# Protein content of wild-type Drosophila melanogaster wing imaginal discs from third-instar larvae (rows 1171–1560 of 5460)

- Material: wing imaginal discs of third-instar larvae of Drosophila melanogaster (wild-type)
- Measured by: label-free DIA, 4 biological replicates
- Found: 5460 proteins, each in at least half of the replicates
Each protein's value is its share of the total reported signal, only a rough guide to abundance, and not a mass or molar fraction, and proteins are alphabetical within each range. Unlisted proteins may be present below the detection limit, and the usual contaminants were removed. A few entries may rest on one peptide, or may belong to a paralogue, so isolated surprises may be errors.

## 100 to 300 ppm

| gene | name |
| --- | --- |
| Acsl | Acyl-CoA synthetase long-chain, isoform J |
| Act42A/Act57B/Act5C/… | Actin-42A |
| alphaSnap | Alpha-soluble NSF attachment protein |
| Alsin2 | Putative RNA-binding protein Alsin2 |
| anon-WO0140519.201 | LD40944p |
| Ar4 | LD24696p |
| Ask1 | Apoptotic signal-regulating kinase 1, isoform C |
| Bacc | Bacchus |
| BcDNA:RH09070 | RH09070p |
| bys | Bystin |
| CG11134 | Probable methylthioribulose-1-phosphate dehydratase |
| CG12258 | LD33178p |
| CG17528 | Serine/threonine-protein kinase CG17528 |
| CG2614 | eEF1A lysine and N-terminal methyltransferase homolog |
| CG31367 | Uncharacterized protein, isoform C |
| CG31460 | Protein KRTCAP2 homolog |
| CG4646 | UPF0587 protein CG4646 |
| CG6724 | Ribosome biogenesis protein WDR12 homolog |
| CG8858 | Proteasome-associated protein ECM29 homolog |
| Chi | Chip, isoform B |
| Cht10 | Probable chitinase 10 |
| CPT2 | Carnitine palmitoyltransferase 2 |
| Cyt-c-p | Cytochrome c-2 |
| DCP1 | Decapping protein 1, isoform A |
| Dhrs4 | Dehydrogenase/reductase 4 |
| dlg1 | Disks large 1 tumor suppressor protein |
| Dmel\CG11857 | Uncharacterized protein, isoform C |
| Dmel\CG12321 | Proteasome assembly chaperone 2 |
| Dmel\CG1236 | Glyoxylate reductase/hydroxypyruvate reductase |
| Dmel\CG14752 | MIP13653p |
| Dmel\CG1677 | FI03239p |
| Dmel\CG17593 | PAT complex subunit CCDC47 |
| Dmel\CG2091 | m7GpppX diphosphatase |
| Dmel\CG3847 | LD24968p |
| Dmel\CG5112 | LD38433p |
| Dmel\CG5510 | RE50040p |
| Dmel\CG5726 | RE28271p |
| Dmel\CG6013 | GH10002p |
| Dmel\CG6726 | N-acyl-aliphatic-L-amino acid amidohydrolase |
| Dmel\CG8507 | LD29322p |
| DmRH27 | RNA helicase |
| DnaJ-1 | DnaJ protein homolog 1 |
| dom | Helicase domino |
| Elp5 | Elongator complex protein 5 |
| EMC1 | ER membrane protein complex subunit 1 |
| fon | Fondue, isoform B |
| fs(1)h | Homeotic protein female sterile |
| Galphai/Galphao/cta/… | G protein alpha i subunit |
| Gnf1 | Replication factor C subunit 1 |
| Hem | Membrane-associated protein Hem |
| hyd | E3 ubiquitin-protein ligase hyd |
| hyx | Hyrax |
| icln | Methylosome subunit pICln |
| Ip259 | Ribosome biogenesis protein NSA2 homolog |
| Irp-1A | Iron regulatory protein 1A |
| Jheh2 | Epoxide hydrolase |
| LanB2 | Laminin subunit gamma-1 |
| mago | Protein mago nashi |
| MAP1A | Methionine aminopeptidase |
| mgr | Prefoldin subunit 3 |
| mip120 | Protein lin-54 homolog |
| Mkk4 | MAP kinase kinase 4, isoform A |
| Mlc2 | Myosin regulatory light chain 2 |
| mRpL45 | Large ribosomal subunit protein mL45 |
| mRpL51 | Large ribosomal subunit protein mL51 |
| mRpS18A | Large ribosomal subunit protein mL66 |
| ND-20 | NADH dehydrogenase (Ubiquinone) 20 kDa subunit-like, isoform A |
| ND-B16.6 | NADH dehydrogenase [ubiquinone] 1 alpha subcomplex subunit 13 |
| Nipped-A | Transcription-associated protein 1 |
| Nmd3 | 60S ribosomal export protein NMD3 |
| Npc2a | NPC intracellular cholesterol transporter 2 homolog a |
| nrm | Nurim homolog |
| Nrt | Neurotactin |
| Nup133 | Nuclear pore complex protein Nup133 |
| Nup153 | Nuclear pore complex protein Nup153 |
| Nup93-1 | Nuclear pore complex protein Nup93-1 |
| osa | Trithorax group protein osa |
| Pak3 | non-specific serine/threonine protein kinase |
| papi | Tudor and KH domain-containing protein homolog |
| Pgant35A | Polypeptide N-acetylgalactosaminyltransferase 35A |
| pita | Zinc finger protein pita |
| Pkn | Serine/threonine-protein kinase N |
| PlexA | Plexin A, isoform A |
| Poc1 | POC1 centriolar protein homolog |
| PpD3 | protein-serine/threonine phosphatase |
| Prp3 | Precursor RNA processing 3, isoform A |
| Rbm13 | Protein MAK16 homolog |
| Rep | Rab proteins geranylgeranyltransferase component A |
| Rop | Protein ROP |
| Sar1 | small monomeric GTPase |
| Scot | Succinyl-CoA:3-ketoacid-coenzyme A transferase, mitochondrial |
| ScpX | Sterol carrier protein 2 |
| scrib | Protein lap4 |
| SF1 | Branchpoint-bridging protein |
| Sf3a2 | Splicing factor 3A subunit 2 |
| shv | DnaJ homolog shv |
| SMAP | FI20236p1 |
| SmF | Small nuclear ribonucleoprotein F |
| Smu1 | WD40 repeat-containing protein SMU1 |
| Smurf/Nedd4/Su(dx) | E3 ubiquitin-protein ligase Smurf1 |
| Snx6 | Sorting nexin 6, isoform B |
| spag | RNA polymerase II-associated protein 3 |
| SpdS | Spermidine synthase, isoform A |
| Spp | SD07518p |
| sqh | Myosin regulatory light chain sqh |
| sxc | protein O-GlcNAc transferase |
| Ten-m | Teneurin-m |
| Tg | protein-glutamine gamma-glutamyltransferase |
| Tim17b | Translocase of the inner mitochondrial membrane 17b, isoform A |
| Tmem208 | Transmembrane protein 208 |
| Torsin | Torsin-like protein |
| TRAM | Translocating chain-associated membrane protein |
| Trl | Transcription activator GAGA |
| TrpRS | tryptophan--tRNA ligase |
| Tsf1 | Transferrin |
| Tspo | GH02075p |
| twf | Twinfilin |
| tyf | Twenty-four, isoform B |
| TyrRS | Tyrosine--tRNA ligase |
| U3-55K | LD17611p |
| Uba5 | Ubiquitin-like modifier-activating enzyme 5 |
| Usp10 | ubiquitinyl hydrolase 1 |
| Vha100-1 | V-type proton ATPase subunit a |
| Vps13 | Intermembrane lipid transfer protein Vps13 |
| Vps2 | RH72336p |
| Vps35 | Vacuolar protein sorting-associated protein 35 |

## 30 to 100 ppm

| gene | protein |
| --- | --- |
| 0670/06 | LD24362p |
| ACC | acetyl-CoA carboxylase |
| Acp26Aa | Accessory gland-specific peptide 26Aa |
| Akt | RAC serine/threonine-protein kinase |
| alien | COP9 signalosome complex subunit 2 |
| ALiX | ALG-2 interacting protein X |
| alph | Alphabet, isoform E |
| Ama | Protein amalgam |
| anon-35F/36A | NIF3-like protein 1 |
| anon-EST:Posey268 | RE33981p |
| Arc42 | Short-chain specific acyl-CoA dehydrogenase, mitochondrial |
| Arglu1 | Arginine and glutamate-rich protein 1 |
| atms | RNA polymerase II-associated factor 1 homolog |
| ATPsynO | ATP synthase subunit O, mitochondrial |
| ball | Nucleosomal histone kinase 1 |
| barr | Condensin complex subunit 2 |
| BcDNA.LD23634 | BcDNA.LD23634 |
| BcDNA:SD10961 | Methionine synthase reductase |
| BG:DS00797.2 | glucose-6-phosphate 1-epimerase |
| Bsg | Basigin, isoform G |
| BubR1 | Bub1-related kinase |
| Cap-G | Chromosome associated protein G, isoform F |
| CG11837 | Probable dimethyladenosine transferase |
| cg12129 | LD21545p |
| cg12288 | RRM domain-containing protein |
| CG1307 | Probable peptidyl-tRNA hydrolase 2 |
| CG14729 | RNA helicase aquarius |
| CG1789 | Probable U3 small nucleolar RNA-associated protein 11 |
| CG17931 | Putative SERF-like protein |
| CG18238 | GH28815p |
| CG3364 | GH17623p |
| CG4364 | Pescadillo homolog |
| CG4709 | Zinc finger CCCH-type with G patch domain-containing protein |
| CG5412 | Esterase CG5412 |
| CG5641 | Interleukin enhancer-binding factor 2 homolog |
| CG5902 | Uncharacterized protein CG5902 |
| CG7137 | Ribosomal RNA-processing protein 8 |
| CG8775 | glutamyl aminopeptidase |
| chas | Chascon, isoform D |
| Chchd2 | Coiled-coil-helix-coiled-coil-helix domain containing 2, isoform A |
| Chd3/Mi-2 | Chromodomain-helicase-DNA-binding protein 3 |
| Chrac-16 | Chromatin accessibility complex 16kD protein |
| CIAPIN1 | Anamorsin homolog |
| CkIIbeta | Casein kinase II subunit beta |
| Cks30A | Cyclin-dependent kinases regulatory subunit |
| cmb | Combover, isoform A |
| cno | Canoe, isoform E |
| Coq6 | Ubiquinone biosynthesis monooxygenase COQ6, mitochondrial |
| COX4 | Cytochrome c oxidase subunit 4 |
| CRIF | Growth arrest and DNA damage-inducible proteins-interacting protein 1 |
| Crk | Adapter molecule Crk |
| crn | Protein crooked neck |
| Csl4 | Csl4 |
| CSN4 | COP9 signalosome complex subunit 4 |
| CstF50 | WD repeat-containing protein 55 homolog |
| CT11439 | Leucine-rich repeat-containing protein 59 |
| cta/Galphas/Galphai/… | Guanine nucleotide-binding protein subunit alpha homolog |
| CtsB | Cathepsin B1, isoform A |
| Cul4 | Cullin 4, isoform A |
| Cul5 | Cullin 5 |
| Cyfip | Cytoplasmic FMR1-interacting protein |
| Dad1 | Dolichyl-diphosphooligosaccharide--protein glycosyltransferase subunit DAD1 |
| Dbp73D | Probable ATP-dependent RNA helicase Dbp73D |
| DhpD | Guanine deaminase |
| Dlic | Dynein light intermediate chain |
| Dmel\CG10098 | LD30995p |
| Dmel\CG10286 | GH12023p |
| Dmel\CG10333 | RNA helicase |
| Dmel\CG11200 | Carbonyl reductase, isoform A |
| Dmel\CG12134 | WD repeat-containing protein 89 |
| Dmel\CG12608 | LD30439p |
| Dmel\CG13185 | Midasin |
| Dmel\CG13850 | GH07286p |
| Dmel\CG14434 | Uncharacterized protein, isoform C |
| Dmel\CG1622 | Pre-mRNA-splicing factor 38 |
| Dmel\CG16812 | LD36945p |
| Dmel\CG17121 | RH48101p |
| Dmel\CG1907 | Mitochondrial 2-oxoglutarate/malate carrier protein |
| Dmel\CG2076 | RH72958p |
| Dmel\CG30075 | IP07182p |
| Dmel\CG3071 | U3 small nucleolar RNA-associated protein 15 homolog |
| Dmel\CG4593 | Coiled-coil domain-containing protein 25 |
| Dmel\CG5149 | MTOR-associated protein MEAK7 |
| Dmel\CG5854 | LD23561p |
| Dmel\CG6178 | Luciferin 4-monooxygenase |
| Dmel\CG6310 | AT03632p |
| Dmel\CG6340 | GH25653p |
| Dmel\CG6769 | LD10434p |
| Dmel\CG6962 | LD28817p |
| Dmel\CG7246 | RE67794p |
| Dmel\CG7556 | GH07340p |
| Dmel\CG7786 | BZIP domain-containing protein |
| Dmel\CG8132 | omega-amidase |
| Dmel\CG8199 | 2-oxoisovalerate dehydrogenase subunit alpha |
| Dmel\CG9331 | Glyoxylate reductase/hydroxypyruvate reductase |
| dMEMO | Protein MEMO1 |
| Dph2 | 2-(3-amino-3-carboxypropyl)histidine synthase subunit 2 |
| Dpit47 | DNA polymerase interacting tetratricopeptide repeat-containing, protein of 47 kDa |
| Drice/Dcp-1 | Caspase drICE |
| east | EG:133E12.4 protein |
| Edc3 | Enhancer of mRNA-decapping protein 3 |
| eIF2Balpha | eIF-2B GDP-GTP exchange factor subunit alpha |
| eIF2Bgamma | Eukaryotic translation initiation factor 2B subunit gamma |
| eIF3l | Eukaryotic translation initiation factor 3 subunit L |
| eIF3m | Eukaryotic translation initiation factor 3 subunit M |
| Elp2 | Elongator complex protein 2 |
| Elp6 | Elongator complex protein 6 |
| Elys | Protein ELYS homolog |
| Etl1 | SWI/SNF-related matrix-associated actin-dependent regulator of chromatin subfamily A containing DEAD/H box 1 homolog |
| faf | Probable ubiquitin carboxyl-terminal hydrolase FAF |
| fand | Pre-mRNA-splicing factor syf1 homolog |
| Fbl6 | F-box and leucine-rich repeat protein 6, isoform A |
| Fip1 | Factor interacting with poly(A) polymerase 1 |
| Flacc | Fl(2)d-associated complex component |
| GAA1 | Glycosylphosphatidylinositol anchor attachment 1 |
| gbb | Protein 60A |
| GC1 | Glutamate carrier 1, isoform A |
| Gclm | GCS light chain |
| Gfat1 | glutamine--fructose-6-phosphate transaminase (isomerizing) |
| Gfat2 | glutamine--fructose-6-phosphate transaminase (isomerizing) |
| gfzf | GST-containing FLYWCH zinc-finger protein |
| Gint3 | GDI interacting protein 3, isoform B |
| GNBP3 | Gram-negative bacteria-binding protein 3 |
| Gnpda | Glucosamine-6-phosphate deaminase |
| goe | Protein gone early |
| Gpdh1 | Glycerol-3-phosphate dehydrogenase [NAD(+)], cytoplasmic |
| GstT1 | Glutathione S transferase T1 |
| hang | Zinc finger protein hangover |
| Heatr1 | HEAT repeat-containing protein 1 homolog |
| Hex-A | Phosphotransferase |
| Hibch | 3-hydroxyisobutyryl-CoA hydrolase, mitochondrial |
| HisRS | histidine--tRNA ligase |
| Hmgs | Hydroxymethylglutaryl-CoA synthase |
| Hpr1 | Hpr1 |
| HSP20 | NudC domain-containing protein 1 |
| Hsp23 | Heat shock protein 23 |
| Hsp26 | Heat shock protein 26 |
| Hsp68/Hsc70-2/Hsp70Bb/… | Heat shock protein 68 |
| Idh3g | Isocitrate dehydrogenase (NAD(+)) 3 non-catalytic subunit gamma, isoform A |
| if | Integrin alpha-PS2 |
| Ifrd1 | Interferon-related developmental regulator 1 |
| ihog | Interference hedgehog |
| indra | Zinc finger protein indra |
| Ipo9 | Importin-9 |
| Kdm5 | Lysine-specific demethylase 5 |
| knk | Knickkopf |
| koi | Klaroid protein |
| Kyat | FI04487p |
| l(1)G0004 | RNA-binding protein pno1 |
| l(2)05287 | FI12406p |
| l(2)09851 | Lethal (2) 09851, isoform A |
| l(3)07882 | Nucleolar protein 14 homolog |
| l(3)neo38 | Lethal (3) neo38, isoform L |
| lincRNA.1023 | FI02109p |
| LManII | Alpha-mannosidase |
| Lsm12a | LSM12 homolog A |
| M1BP | LD30467p |
| Mad1 | FI09619p |
| MAPk-Ak2 | MAP kinase-activated protein kinase 2 |
| Mecr | Enoyl-[acyl-carrier-protein] reductase, mitochondrial |
| MEP-1 | MEP-1, isoform A |
| Mf | Mf5 protein |
| mgl | Megalin, isoform A |
| Mink | LD43724p |
| mip40 | LD06557p |
| Mob4 | MOB kinase activator-like 4 |
| mora | Cysteine and histidine-rich domain-containing protein morgana |
| Mp20 | Muscle-specific protein 20 |
| mRpL15 | 39S ribosomal protein L15, mitochondrial |
| mRpL16 | 39S ribosomal protein L16, mitochondrial |
| mRpL18 | Large ribosomal subunit protein uL18m |
| mRpL24 | Large ribosomal subunit protein uL24m |
| mRpL40 | Mitochondrial ribosomal protein L40 |
| mRpS18B | 28S ribosomal protein S18b, mitochondrial |
| mRpS34 | Mitochondrial ribosomal protein S34 |
| msn | Misshapen, isoform A |
| Mvk | Mevalonate kinase |
| Mys45A | Protein SDA1 homolog |
| nclb | Periodic tryptophan protein 1 homolog |
| ND-19 | NADH dehydrogenase [ubiquinone] 1 alpha subcomplex subunit 8 |
| ND-MLRQ | GEO09626p1 |
| Ndc1 | Nucleoporin Ndc1 |
| NO66 | Bifunctional lysine-specific demethylase and histidyl-hydroxylase NO66 |
| Noc1 | Nucleolar complex protein 1 |
| Noc2 | Nucleolar complex protein 2 |
| Nup160 | Nuclear pore complex protein Nup160 homolog |
| Nup35 | Nucleoporin Nup35 |
| Nup93-2 | Nuclear pore protein |
| Opa1 | Dynamin-like 120 kDa protein, mitochondrial |
| Otud6 | ubiquitinyl hydrolase 1 |
| p24-1 | P24-related-1, isoform A |
| P58IPK | LD25575p |
| pasi2 | LD42595p |
| Past1 | AT21416p |
| Pdhb | Pyruvate dehydrogenase E1 component subunit beta, mitochondrial |
| Pdpr | FI22513p1 |
| PhLP3 | Phosducin-like protein 3 |
| PIP4K | Phosphatidylinositol 5-phosphate 4-kinase, isoform A |
| PKD | Serine/threonine-protein kinase |
| polybromo | Polybromo |
| ppan | Protein Peter pan |
| pps | Protein partner of snf, isoform B |
| Prx4 | thioredoxin-dependent peroxiredoxin |
| psq | Pipsqueak, isoform O |
| pyd | Polychaetoid, isoform O |
| qkr58E-3 | QKR58E-3 |
| r2d2 | LD06392p |
| RabGGTa | Geranylgeranyl transferase type-2 subunit alpha |
| Rad23 | UV excision repair protein RAD23 |
| Ranbp21 | LD26789p |
| rg | Neurobeachin |
| Rheb | GTP-binding protein Rheb homolog |
| RhoGAPp190 | Rho GTPase-activating protein 190 |
| Rnp4F | RNA-binding protein 4F |
| RpI1/Polr2A | DNA-directed RNA polymerase I subunit RPA1 |
| Rrp40 | Exosome complex component RRP40 |
| Rrp45 | Exosome complex component RRP45 |
| Rsod | Superoxide dismutase copper/zinc binding domain-containing protein |
| Sas10 | Something about silencing protein 10 |
| Scamp | Toutatis, isoform E |
| Sec31 | Secretory 31, isoform D |
| Sec63 | RE14391p |
| Set | Protein SET |
| Sfxn1-3 | Sideroflexin-1-3 |
| Sgt1 | CG9617 protein |
| SH3PX1 | Sorting nexin |
| Slh | Protein sly1 homolog |
| SMC3 | Structural maintenance of chromosomes protein |
| snama | Something that sticks like glue, isoform A |
| Spase12 | Signal peptidase complex subunit 1 |
| Spase25 | Signal peptidase complex subunit 2 |
| Sph242 | Phenoloxidase-activating factor 2 |
| Spn42Da | Serpin 4 |
| Srp14 | Signal recognition particle 14 kDa protein |
| Srp19 | Signal recognition particle 19 kDa protein |
| Srrm1 | Serine/arginine repetitive matrix protein 1 |
| Stat92E | Signal transducer and transcription activator |
| swm | Zinc finger protein swm |
| Syb | Synaptobrevin |
| Syx18 | Syntaxin-18 |
| tho2 | THO complex subunit 2 |
| Tim22 | Mitochondrial import inner membrane translocase subunit Tim22 |
| Tm1/Tm2 | Tropomyosin-1, isoforms 33/34 |
| TM9SF2 | Transmembrane 9 superfamily member |
| Top1 | DNA topoisomerase 1 |
| Top3beta | DNA topoisomerase 3-beta |
| Tpr2 | Tetratricopeptide repeat protein 2 |
| trc | Serine/threonine-protein kinase tricornered |
| trsn | Translin |
| TTLL4A | Tubulin tyrosine ligase-like 4A, isoform D |
| Unr | RNA-binding protein Unr |
| uzip | Protein unzipped |
| verm | Vermiform, isoform I |
| vlc | LD44824p |
| vnc | N-terminal amino-acid N(alpha)-acetyltransferase NatA |
| Wbp2 | WW domain binding protein 2, isoform E |
| Ykt6 | LD34211p |
| yrt | Moesin/ezrin/radixin homolog 1 |
| Ythdc1 | YTH domain-containing protein 1 |
| Ythdf | YTH domain-containing family protein |
| Zasp52 | PDZ and LIM domain protein Zasp |
| Zif | LD25151p |
| Zmynd8 | MYND-type zinc finger-containing chromatin reader Zmynd8 |
| Zyx | Zyx102 protein |